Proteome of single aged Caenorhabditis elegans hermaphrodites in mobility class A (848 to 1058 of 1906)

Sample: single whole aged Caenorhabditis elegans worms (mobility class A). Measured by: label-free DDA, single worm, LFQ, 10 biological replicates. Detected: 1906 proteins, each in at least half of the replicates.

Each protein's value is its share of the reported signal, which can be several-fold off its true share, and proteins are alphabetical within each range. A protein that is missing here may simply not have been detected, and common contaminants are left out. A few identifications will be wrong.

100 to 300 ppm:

| gene | accession | protein name |
| --- | --- | --- |
| abcf-2 | G5EFG4 | ABC transporter, class F |
| abcf-3 | Q20306 | ABC transporter, class F |
| AC3.5 | Q17405 | Aminopeptidase-like protein AC3.5 |
| acly-2 | P90731 | ATP-citrate synthase |
| aco-1 | Q23500 | Cytoplasmic aconitate hydratase |
| adh-1 | Q17334 | Alcohol dehydrogenase 1 |
| alh-4 | Q8MXJ7 | Aldehyde dehydrogenase |
| arp-1 | Q9NA98 | Actin-Related Proteins |
| asna-1 | P30632 | ATPase asna-1 |
| atln-1 | Q9BMU4 | GB1/RHD3-type G domain-containing protein |
| attf-2 | O17406 | AT hook Transcription Factor family |
| B0250.5 | Q9XTI0 | Probable 3-hydroxyisobutyrate dehydrogenase, mitochondrial |
| brp-1 | I2HAF5 | Bypass of Response to Pheromone in yeast |
| C04H5.7 | A5Z2V2 | Toxin |
| C05C10.3 | Q09450 | Probable succinyl-CoA:3-ketoacid coenzyme A transferase, mitochondrial |
| C14F11.4 | B3WFT8 | AIP3 domain-containing protein |
| C18E9.4 | Q18095 | Complex I-B12 |
| C27H6.8 | O17606 | MYG1 protein C27H6.8 |
| C29F7.3 | O17622 | UMP-CMP kinase 1 |
| C31C9.2 | O17626 | D-3-phosphoglycerate dehydrogenase |
| cap-2 | P34686 | F-actin-capping protein subunit beta |
| cars-1 | A0A061ACL3 | Cysteinyl-tRNA synthetase |
| CELE_F07B7.2 | G5ECF6 | Retrotransposon protein |
| CELE_F13D12.5 | Q19393 | Transmembrane protein |
| CELE_F17H10.2 | Q2XN01 | Transmembrane protein |
| CELE_F20D1.3 | Q93535 | Protein Skeletor |
| CELE_F32A11.1 | O62198 | Mitochondrial import inner membrane translocase subunit Tim21 |
| CELE_F35E12.10 | O02362 | CUB_2 domain-containing protein |
| CELE_F46H5.7 | H2L048 | AMPK1_CBM domain-containing protein |
| CELE_F53F1.2 | P91997 | Aldo_ket_red domain-containing protein |
| CELE_F54D5.12 | G5EE46 | FAD-binding PCMH-type domain-containing protein |
| CELE_F59C6.5 | Q93831 | NADH dehydrogenase [ubiquinone] 1 beta subcomplex subunit 10 |
| CELE_H01G02.1 | E3W759 | Apple domain-containing protein |
| CELE_H03A11.2 | G5EFE3 | NLPC_P60 domain-containing protein |
| CELE_K07E3.4 | Q21284 | Formate--tetrahydrofolate ligase |
| CELE_R03E9.2 | Q21662 | Glyco_hydro_63 domain-containing protein |
| CELE_R05H5.3 | Q21763 | Thioredoxin domain-containing protein |
| CELE_T12D8.10 | Q69ZI6 | BolA family protein |
| CELE_T22B7.7 | Q23044 | HotDog ACOT-type domain-containing protein |
| CELE_W01A11.1 | Q23068 | Epoxide hydrolase |
| CELE_Y22D7AR.10 | Q9BKX4 | Toxin |
| CELE_Y50D4B.4 | A0A0K3ASH9 | PAW domain-containing protein |
| CELE_Y54F10AM.5 | Q9BL03 | NADH dehydrogenase [ubiquinone] 1 alpha subcomplex subunit 8 |
| CELE_Y55F3BR.6 | Q9N350 | SHSP domain-containing protein |
| CELE_Y63D3A.7 | Q9XWG2 | Complex I-B8 |
| CELE_Y66D12A.9 | Q95PZ7 | Proteasome activator complex subunit 3 |
| CELE_Y94H6A.10 | Q75MI6 | Ulp1 protease family, C-terminal catalytic domain containing protein |
| CELE_ZK1307.8 | G5EC87 | Glucosidase 2 subunit beta |
| CELE_ZK1321.4 | G5EFP2 | PDZ domain-containing protein |
| CELE_ZK813.7 | A5HU91 | Neuropeptide-Like Protein |
| CELE_ZK829.7 | Q23624 | PKS_ER domain-containing protein |
| chch-3 | Q21551 | MICOS complex subunit MIC19 |
| chdp-1 | P91027 | Calponin homology domain-containing protein |
| chil-17 | Q21859 | Glyco_18 domain-containing protein |
| clec-222 | O62024 | C-type LECtin |
| clic-1 | P90961 | Clathrin light chain |
| clik-2 | Q09936 | Calponin-like protein clik-2 |
| cnc-6 | Q9N3V6 | CaeNaCin (Caenorhabditis bacteriocin) |
| copb-2 | Q20168 | Probable coatomer subunit beta' |
| cox-7c | O18687 | Cytochrome c oxidase polypeptide VIIc |
| cpn-4 | O44727 | Calponin-homology (CH) domain-containing protein |
| cpt-1 | Q9U2F2 | Carnitine O-palmitoyltransferase |
| ctps-1 | G5EC98 | CTP synthase |
| cytb-5.2 | O01816 | Cytochrome b5 heme-binding domain-containing protein |
| daf-22 | G5EDP2 | Non-specific lipid-transfer protein-like 2 |
| decr-1.1 | Q93761 | Uncharacterized oxidoreductase F53C11.3 |
| dhs-19 | Q22392 | DeHydrogenases, Short chain |
| dhs-3 | A5JYX5 | Protein dhs-3 |
| dhs-6 | Q09979 | SCP2 domain-containing protein |
| dif-1 | Q27257 | Protein dif-1 |
| dig-1 | Q09165 | Mesocentin |
| dnj-12 | O45502 | DNaJ domain (Prokaryotic heat shock protein) |
| dpf-4 | Q19086 | Acyl-peptide hydrolase |
| dur-1 | H9G2U2 | Dauer Up-Regulated |
| egl-4 | O76360 | cGMP-dependent protein kinase egl-4 |
| eif-3.D | P30642 | Eukaryotic translation initiation factor 3 subunit D |
| eif-3.E | O61820 | Eukaryotic translation initiation factor 3 subunit E |
| eif-3.I | Q965S8 | Eukaryotic translation initiation factor 3 subunit I |
| eif-3.K | Q9XUP3 | Eukaryotic translation initiation factor 3 subunit K |
| eif-3.L | Q95QW0 | Eukaryotic translation initiation factor 3 subunit L |
| epi-1 | Q21313 | Laminin-like protein epi-1 |
| F10G2.1 | Q22957 | UPF0376 protein F10G2.1 |
| F15G9.1 | Q10033 | Uncharacterized protein F15G9.1 |
| F40A3.3 | O16264 | Phosphatidylethanolamine-binding protein homolog F40A3.3 |
| F49C12.11 | Q20588 | Translation machinery-associated protein 7 homolog |
| F54A3.5 | Q9N4K0 | MICOS complex subunit Mic10 |
| fah-1 | Q94272 | Fumarylacetoacetase |
| fars-1 | Q86B36 | Phenylalanine--tRNA ligase |
| fkb-1 | Q20107 | Peptidylprolyl isomerase |
| frm-1 | G5EEP9 | Moesin/ezrin/radixin homolog 1 |
| gcn-1 | B3CJ34 | TOG domain-containing protein |
| gcp-2.1 | P91406 | Glutamate carboxypeptidase 2 homolog |
| gcsh-2 | Q20634 | Glycine cleavage system H protein |
| gldc-1 | Q86LS6 | Glycine cleavage system P protein |
| glh-4 | O76743 | ATP-dependent RNA helicase glh-4 |
| glp-4 | Q9U1Q4 | Valine--tRNA ligase |
| glrx-3 | Q6EZG4 | Glutaredoxin 3 |
| glt-1 | Q10901 | Excitatory amino acid transporter |
| goa-1 | P51875 | Guanine nucleotide-binding protein G(o) subunit alpha |
| got-1.2 | Q22067 | Aspartate aminotransferase, cytoplasmic |
| got-2.1 | O01804 | Aspartate aminotransferase |
| gpi-1 | Q9U1Q2 | Glucose-6-phosphate isomerase |
| gsnl-1 | Q21253 | Gelsolin-like protein 1 |
| gsp-2 | P48727 | Serine/threonine-protein phosphatase PP1-beta |
| hach-1 | Q8MNT7 | 3-hydroxyisobutyryl-CoA hydrolase, mitochondrial |
| hacl-1 | Q17474 | 2-HydroxyAcyl-CoA Lyase 1 |
| haf-4 | V6CLE7 | HAlF transporter (PGP related) |
| hars-1 | P34183 | Histidine--tRNA ligase |
| hil-4 | O17536 | Histone H1.4 |
| hil-5 | O01833 | Histone H1.5 |
| him-4 | A0A4V0IK01 | EGF-like domain-containing protein |
| hmg-3 | O01683 | FACT complex subunit ssrp1-B |
| hpo-19 | O16521 | NADH-cytochrome b5 reductase |
| hpo-34 | Q6A2D2 | ZM domain-containing protein |
| iffb-1 | G5EGT7 | Eukaryotic translation initiation factor 5B |
| ifg-1 | B5BM23 | MIF4G domain-containing protein |
| ima-2 | P91276 | Importin subunit alpha-2 |
| immt-1 | Q22505 | MICOS complex subunit MIC60-1 |
| imph-1 | Q21605 | IMP Homolog |
| inos-1 | G5ED01 | Inositol-3-phosphate synthase |
| kcc-1 | S6F510 | K+/Cl-Cotransporter |
| kin-3 | P18334 | Casein kinase II subunit alpha |
| klc-2 | P46822 | Kinesin light chain |
| lam-2 | Q18823 | Laminin-like protein lam-2 |
| larp-1 | D5MCN2 | La-related protein 1 |
| lars-1 | Q09996 | Leucine--tRNA ligase |
| let-805 | Q9UB28 | Myotactin form B |
| lpd-7 | Q95Y89 | Pescadillo homolog |
| mag-1 | P49029 | Protein mago nashi homolog |
| marb-1 | Q20062 | Isochorismatase domain-containing protein |
| mccc-1 | O45430 | MethylCrotonoyl-Coenzyme A Carboxylase (Alpha) |
| mccc-2 | P34385 | Probable methylcrotonoyl-CoA carboxylase beta chain, mitochondrial |
| mec-7 | P12456 | Tubulin beta-1 chain |
| msa-1 | P91844 | Microfilaria Surface-Associated protein |
| mtss-1 | P34496 | Single-stranded DNA-binding protein, mitochondrial |
| mup-4 | Q21281 | Transmembrane matrix receptor MUP-4 |
| nas-37 | Q93243 | Zinc metalloproteinase nas-37 |
| ndub-7 | P90789 | NADH dehydrogenase [ubiquinone] 1 beta subcomplex subunit 7 |
| nduf-11 | Q17512 | NADH Ubiquinone oxidoreductase Fe-S protein |
| nduf-5 | Q9N3D9 | Complex I-15 kDa |
| nduf-7 | Q94360 | Probable NADH dehydrogenase [ubiquinone] iron-sulfur protein 7, mitochondrial |
| nduf-9 | Q9N3H3 | NmrA domain-containing protein |
| nduv-2 | Q20719 | Probable NADH dehydrogenase [ubiquinone] flavoprotein 2, mitochondrial |
| nlp-40 | Q9N4D8 | Neuropeptide-like peptides nlp-40 |
| npp-1 | Q9U3C1 | Nup54 domain-containing protein |
| nspg-9 | O17954 | Nematode Specific Peptide family |
| nsph-3.1 | Q9XW38 | Nematode Specific Peptide family |
| nsph-3.2 | Q17633 | Nematode Specific Peptide family |
| nuo-3 | O18236 | NADH Ubiquinone Oxidoreductase |
| nuo-4 | Q21233 | NADH dehydrogenase [ubiquinone] 1 alpha subcomplex subunit 10, mitochondrial |
| ogdh-2 | Q23629 | Probable 2-oxoadipate dehydrogenase complex component E1 homolog |
| ostd-1 | P91390 | Dolichyl-diphosphooligosaccharide--protein glycosyltransferase subunit 2 |
| pah-1 | P90925 | Phenylalanine-4-hydroxylase |
| pbs-6 | P34286 | Proteasome subunit beta type-1 |
| pcn-1 | O02115 | Proliferating cell nuclear antigen |
| pes-9 | O18000 | M20_dimer domain-containing protein |
| pgam-5 | Q09422 | Serine/threonine-protein phosphatase Pgam5, mitochondrial |
| pinn-1 | Q9N492 | Peptidyl-prolyl cis-trans isomerase |
| ppm-1.A | Q19775 | Protein phosphatase ppm-1.A |
| ppw-2 | Q9N585 | Piwi-like protein |
| prdx-6 | Q8MXT1 | 1-Cys peroxiredoxin |
| pvf-1 | Q9N413 | PDGF_2 domain-containing protein |
| rab-8 | G5EFC1 | RAB family |
| ret-1 | B5U8N2 | Reticulon-like protein |
| rfc-2 | O44175 | AAA domain-containing protein |
| rmd-6 | Q966G0 | Regulator of Microtubule Dynamics |
| rml-1 | Q69Z13 | UTP--glucose-1-phosphate uridylyltransferase |
| rnp-3 | Q21323 | RNP (RRM RNA binding domain) containing |
| rnst-2 | O61887 | Ribonuclease T2 protein rnst-2 |
| rpa-1 | Q19537 | Probable replication factor A 73 kDa subunit |
| rpn-10 | O61742 | 26S proteasome non-ATPase regulatory subunit 4 |
| rpn-2 | Q18115 | 26S proteasome non-ATPase regulatory subunit 1 |
| rpn-5 | Q19324 | PCI domain-containing protein |
| rpt-6 | Q9XTT9 | 26S proteasome regulatory subunit 8 |
| ruvb-1 | O17607 | RuvB-like 1 |
| ruvb-2 | Q9GZH2 | RuvB-like 2 |
| sar-1 | Q23445 | Small COPII coat GTPase SAR1 |
| sdha-2 | O44954 | Succinate dehydrogenase [ubiquinone] flavoprotein subunit, mitochondrial |
| sec-23 | Q9U2Z1 | Protein transport protein SEC23 |
| sftb-1 | G5EEQ8 | SF3b1 domain-containing protein |
| slc-25a10 | G5EE96 | Mitochondrial dicarboxylate carrier |
| sma-1 | G5EBH3 | Spectrin beta chain |
| spp-15 | Q9BIC4 | Saposin B-type domain-containing protein |
| srrt-1 | Q966L5 | Serrate RNA effector molecule homolog |
| ssp-35 | Q20815 | MSP domain-containing protein |
| stt-3 | P46975 | Dolichyl-diphosphooligosaccharide--protein glycosyltransferase subunit stt-3 |
| sucg-1 | P53589 | Succinate--CoA ligase [GDP-forming] subunit beta, mitochondrial |
| T20B12.7 | P41847 | Anamorsin homolog |
| tbcb-1 | Q20728 | Tubulin-specific chaperone B |
| thn-2 | Q19876 | THaumatiN family |
| tni-3 | Q9XUN9 | Troponin I 3 |
| tomm-20 | Q19766 | Mitochondrial import receptor subunit TOM20 homolog |
| top-2 | Q23670 | DNA topoisomerase 2 top-2 |
| tppp-1 | P91127 | Tubulin polymerization-promoting protein homolog |
| ttr-33 | Q8I7H9 | Transthyretin-like protein 33 |
| ubc-13 | Q95XX0 | Ubiquitin-conjugating enzyme E2 13 |
| ubc-18 | Q21633 | Ubiquitin-conjugating enzyme E2 ubc-18 |
| ubql-1 | G5EFF7 | Ubiquilin |
| ucr-2.1 | G5ED31 | Ubiquinol-Cytochrome c oxidoReductase complex |
| unc-112 | Q18685 | Protein unc-112 |
| unc-116 | P34540 | Kinesin heavy chain |
| usp-14 | Q17361 | Ubiquitin carboxyl-terminal hydrolase 14 |
| wah-1 | Q9U229 | Worm AIF (Apoptosis inducing factor) Homolog |
| Y92H12BR.3 | Q9BPN8 | Uncharacterized protein Y92H12BR.3 |
| yop-1 | Q9N4G8 | Receptor expression-enhancing protein |
| ZC412.3 | Q23307 | Uncharacterized protein ZC412.3 |
| zig-7 | O44730 | Zwei Ig domain protein zig-7 |
| ZK1073.1 | O02485 | Uncharacterized protein ZK1073.1 |
| ZK512.7 | P34645 | Uncharacterized protein ZK512.7 |
| zmp-4 | Q23227 | ZnMc domain-containing protein |
| ztf-7 | Q20448 | Zinc finger protein ztf-7 |